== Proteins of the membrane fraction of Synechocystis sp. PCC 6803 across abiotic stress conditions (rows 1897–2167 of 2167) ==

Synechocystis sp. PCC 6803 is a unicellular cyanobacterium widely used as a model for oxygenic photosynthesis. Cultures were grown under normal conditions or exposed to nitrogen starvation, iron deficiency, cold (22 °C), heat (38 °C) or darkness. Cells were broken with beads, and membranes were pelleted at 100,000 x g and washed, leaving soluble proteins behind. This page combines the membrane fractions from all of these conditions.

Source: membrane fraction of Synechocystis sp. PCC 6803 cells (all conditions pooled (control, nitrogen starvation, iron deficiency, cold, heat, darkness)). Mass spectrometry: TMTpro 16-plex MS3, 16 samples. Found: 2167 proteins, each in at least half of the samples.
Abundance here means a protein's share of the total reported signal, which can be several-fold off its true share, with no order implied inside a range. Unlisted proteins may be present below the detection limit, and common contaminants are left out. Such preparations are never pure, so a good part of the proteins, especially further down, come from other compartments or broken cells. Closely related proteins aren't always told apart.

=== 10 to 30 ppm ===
• ctaC, Cytochrome c oxidase subunit 2
• nrtB, Nitrate import permease protein NrtB
• pstB1, Phosphate import ATP-binding protein PstB 1
• rpoZ, DNA-directed RNA polymerase subunit omega
• sll0099, precorrin-6y C5, 15-methyltransferase (decarboxylating)
• sll0601, Deaminated glutathione amidase
• sll0810, unknown protein
• sll0842, neopullulanase
• sll0981, unknown protein
• sll1104, periplasmic substrate-binding protein of a TRAP-type permease that mediates sodium-dependent glutamate transport GtrC
• sll1121, DNA 3'-5' helicase
• sll1135, unknown protein
• sll1374, Uncharacterized symporter sll1374
• sll1396, unknown protein
• sll1531, unknown protein
• sll1708, two-component response regulator NarL subfamily
• sll1773, Putative quercetin 2,3-dioxygenase sll1773
• slr0243, Slr0243 protein
• slr0376, Slr0376 protein
• slr0443, Slr0443 protein
• slr0544, ATP-binding protein of ABC transporter
• slr0709, RutC family protein slr0709
• slr0895, transcriptional regulator
• slr1600, Slr1600 protein
• slr1636, unknown protein
• slr1664, Slr1664 protein
• slr1805, two-component sensor histidine kinase
• slr1940, periplasmic protein, function unknown
• slr2059, iron-sulfur cluster binding protein homolog
• slr2103, Slr2103 protein
• slr5056, probable glycosyltransferase
• slr8038, WD-repeat protein
• slr9102, unknown protein
• ssl0105, hypothetical protein
• ssl1377, hypothetical protein

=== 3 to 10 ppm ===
• alr, Alanine racemase
• arcC, Carbamate kinase
• cbiA, Cobyrinate a,c-diamide synthase
• chlL, Light-independent protochlorophyllide reductase iron-sulfur ATP-binding protein
• clpP2, ATP-dependent Clp protease proteolytic subunit 2
• comB, Probable 2-phosphosulfolactate phosphatase
• cpcE, Phycocyanobilin lyase subunit alpha
• cysA, Sulfate/thiosulfate import ATP-binding protein CysA
• desD, sn-1 linoleoyl-lipid 6-desaturase
• dnaG, DNA primase
• ftrC, Ferredoxin-thioredoxin reductase, catalytic chain
• glpK, Glycerol kinase
• hemE, Uroporphyrinogen decarboxylase
• hik2, Sensor histidine kinase Hik2
• hisF, Imidazole glycerol phosphate synthase subunit HisF
• hypF, Carbamoyltransferase HypF
• kaiB1, Circadian clock oscillator protein KaiB1
• kaiC2, Circadian clock protein KaiC2
• kdpD, Putative sensor protein KdpD
• leuB, 3-isopropylmalate dehydrogenase
• nadC, Probable nicotinate-nucleotide pyrophosphorylase [carboxylating]
• narB, Nitrate reductase
• purU, Formyltetrahydrofolate deformylase
• queD, 6-carboxy-5,6,7,8-tetrahydropterin synthase
• queF, NADPH-dependent 7-cyano-7-deazaguanine reductase
• recQ, ATP-dependent DNA helicase RecQ
• rimP, Ribosome maturation factor RimP
• rpe, Ribulose-phosphate 3-epimerase
• rsmE, Ribosomal RNA small subunit methyltransferase E
• sll0045, sucrose phosphate synthase
• sll0051, Sll0051 protein
• sll0084, putative phosphatase
• sll0088, Sll0088 protein
• sll0095, Uncharacterized protein sll0095
• sll0162, Sll0162 protein
• sll0205, Sll0205 protein
• sll0241, unknown protein
• sll0261, Potassium channel
• sll0269, Sll0269 protein
• sll0280, unknown protein
• sll0284, Sll0284 protein
• sll0286, Uncharacterized N-acetyltransferase ycf52-like
• sll0295, Sll0295 protein
• sll0306, RNA polymerase group 2 sigma factor
• sll0384, unknown protein
• sll0398, Deoxyguanosinetriphosphate triphosphohydrolase-like protein
• sll0485, two-component response regulator NarL subfamily
• sll0565, Sll0565 protein
• sll0626, putative neutral invertase
• sll0648, probable glycosyltransferase
• sll0727, Sll0727 protein
• sll0739, ATP-binding protein of molybdate ABC transporter
• sll0740, Sll0740 protein
• sll0763, Sll0763 protein
• sll0778, ABC transporter, ATP-binding protein
• sll0787, Uncharacterized protein sll0787
• sll0794, cobalt-dependent transcriptional regulator
• sll0828, Putative amidase
• sll0832, Sll0832 protein
• sll0858, Sll0858 protein
• sll0871, Sll0871 protein
• sll0873, Carboxyaminopropylagmatine decarboxylase
• sll0983, Sll0983 protein
• sll1095, Sll1095 protein
• sll1142, Sll1142 protein
• sll1155, Sll1155 protein
• sll1160, Sll1160 protein
• sll1166, Sll1166 protein
• sll1173, Sll1173 protein
• sll1186, Sll1186 protein
• sll1241, unknown protein
• sll1251, Sll1251 protein
• sll1274, Sll1274 protein
• sll1293, unknown protein
• sll1330, two-component system response regulator OmpR subfamily
• sll1344, unknown protein
• sll1381, Sll1381 protein
• sll1500, UPF0284 protein sll1500
• sll1546, exopolyphosphatase
• sll1586, unknown protein
• sll1640, Sll1640 protein
• sll1692, Sll1692 protein
• sll1774, Sll1774 protein
• sll1775, Sll1775 protein
• sll1902, Sll1902 protein
• sll1913, Sll1913 protein
• sll1939, unknown protein
• sll1957, transcriptional regulator
• sll5035, transcriptional regulatory protein ArsR family
• sll5036, sulfide-quinone reductase
• sll5067, Sll5067 protein
• sll5083, unknown protein
• sll7029, Sll7029 protein
• slr0058, Slr0058 protein
• slr0081, two-component response regulator OmpR subfamily
• slr0108, unknown protein
• slr0145, unknown protein
• slr0192, Slr0192 protein
• slr0199, Putative glutamine amidotransferase slr0199
• slr0217, Slr0217 protein
• slr0273, Uncharacterized protein slr0273
• slr0285, Slr0285 protein
• slr0312, two-component response regulator NarL subfamily
• slr0315, probable oxidoreductase
• slr0337, Slr0337 protein
• slr0341, unknown protein
• slr0380, Slr0380 protein
• slr0387, cysteine desulfurase NifS
• slr0407, Slr0407 protein
• slr0479, Slr0479 protein
• slr0492, O-succinylbenzoic acid-CoA ligase
• slr0510, Slr0510 protein
• slr0580, aluminum resistance protein homolog
• slr0590, Slr0590 protein
• slr0601, unknown protein
• slr0607, Slr0607 protein
• slr0642, Folate-biopterin transporter
• slr0667, unknown protein
• slr0699, unknown protein
• slr0787, Bifunctional NMN adenylyltransferase/Nudix hydrolase
• slr0836, dTDP-glucose 4,6-dehydratase
• slr0870, Slr0870 protein
• slr0897, probable endoglucanase
• slr0903, Uncharacterized protein slr0903
• slr0937, unknown protein
• slr0942, Aldo/keto reductase slr0942
• slr0957, Slr0957 protein
• slr0967, Slr0967 protein
• slr0992, Putative tRNA (cytidine(34)-2'-O)-methyltransferase
• slr1095, Slr1095 protein
• slr1167, Uncharacterized oxidoreductase slr1167
• slr1196, periplasmic protein, function unknown
• slr1211, cobalt-chelatase subunit CobN
• slr1219, urease accessory protein E
• slr1237, cytosine deaminase
• slr1260, Slr1260 protein
• slr1287, Slr1287 protein
• slr1293, similar to phytoene dehydrogenase
• slr1362, Slr1362 protein
• slr1376, Slr1376 protein
• slr1378, Slr1378 protein
• slr1396, unknown protein
• slr1398, unknown protein
• slr1435, PmbA protein homolog
• slr1468, Tymocyte protein cThy28kD
• slr1472, Slr1472 protein
• slr1505, unknown protein
• slr1564, group 3 RNA polymerase sigma factor
• slr1647, UPF0014 membrane protein slr1647
• slr1673, Uncharacterized tRNA/rRNA methyltransferase slr1673
• slr1687, Slr1687 protein
• slr1762, Slr1762 protein
• slr1764, Uncharacterized protein slr1764
• slr1774, unknown protein
• slr1862, unknown protein
• slr1871, transcriptional regulator
• slr1895, Slr1895 protein
• slr1900, Slr1900 protein
• slr1929, type 4 pilin-like protein
• slr1970, Slr1970 protein
• slr1975, N-acylglucosamine 2-epimerase
• slr2003, Slr2003 protein
• slr2031, putative PP2C-type protein phosphatase, gene required to recover from the nitrogen or sulfate starvation induced stationary phase
• slr2042, Uncharacterized protein slr2042
• slr2048, periplasmic protein, function unknown
• slr2104, two-component hybrid sensor and regulator
• slr2123, similar to D-3-phosphoglycerate dehydrogenase
• slr5012, Slr5012 protein
• slr5051, unknown protein
• slr6041, two-component sensor histidine kinase
• slr6097, type I site-specific deoxyribonuclease
• slr6103, Slr6103 protein
• slr7014, unknown protein
• slr7041, probable growth inhibitor, PemK-like protein
• slr7096, Slr7096 protein
• slr7099, unknown protein
• speB1, N(1)-aminopropylagmatine ureohydrolase
• ssl1046, Ssl1046 protein
• ssr3341, Ssr3341 protein
• stpA, Glucosylglycerol-phosphate phosphatase
• surE, 5'-nucleotidase SurE
• thyX, Flavin-dependent thymidylate synthase
• trhO, tRNA uridine(34) hydroxylase
• trmD, tRNA (guanine-N(1)-)-methyltransferase
• trpE2, Anthranilate synthase component I-like protein
• ureB, Urease subunit beta
• uvrC, UvrABC system protein C
• ydiU, Protein nucleotidyltransferase YdiU

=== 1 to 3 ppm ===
• adhA, Aldehyde reductase AdhA
• arsC, Glutaredoxin arsenate reductase
• ghaB, Guanidine hydrolase-activating protein B
• kdpC, Potassium-transporting ATPase KdpC subunit
• lipA2, Lipoyl synthase 2
• lipB, Octanoyltransferase
• menD, 2-succinyl-5-enolpyruvyl-6-hydroxy-3-cyclohexene-1-carboxylate synthase
• recF, DNA replication and repair protein RecF
• sll0321, unknown protein
• sll0488, Sll0488 protein
• sll0729, probable DNA methyltransferase
• sll1239, unknown protein
• sll1489, circadian phase modifier CpmA homolog
• sll1538, similar to beta-hexosaminidase a precursor
• sll1598, Mn transporter MntC
• sll1618, Sll1618 protein
• sll1764, unknown protein
• sll1925, Sll1925 protein
• slr0195, Slr0195 protein
• slr0325, Slr0325 protein
• slr0366, unknown protein
• slr0388, Slr0388 protein
• slr0418, putative transcripton factor DevT homolog
• slr0446, DNA polymerase III delta subunit
• slr0514, unknown protein
• slr0596, Creatinine amidohydrolase
• slr0634, unknown protein
• slr0867, unknown protein
• slr1188, hypothetical protein
• slr1306, Slr1306 protein
• slr1748, probable phosphoglycerate mutase
• slr1877, 2-hydroxyhepta-2,4-diene-1,7-dioate isomerase
• slr2126, probable glycosyltransferase
• slr5024, Slr5024 protein
• slr7023, Slr7023 protein
• slr8036, probable acetyltransferase
• ssl1911, glutamine synthetase inactivating factor IF7
• ssr2422, Thylakoid membrane protein ssr2422

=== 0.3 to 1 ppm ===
• queE, 7-carboxy-7-deazaguanine synthase
• sll0704, cysteine desulfurase
• sll1119, Uncharacterized protein sll1119
• sll1592, two-component response regulator NarL subfamily
• sll1686, Sll1686 protein
• slr0579, unknown protein
• slr1288, Slr1288 protein
• slr1474, Slr1474 protein

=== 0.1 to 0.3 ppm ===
• slr1318, iron(III) dicitrate transport system ATP-binding protein
• slr1383, unknown protein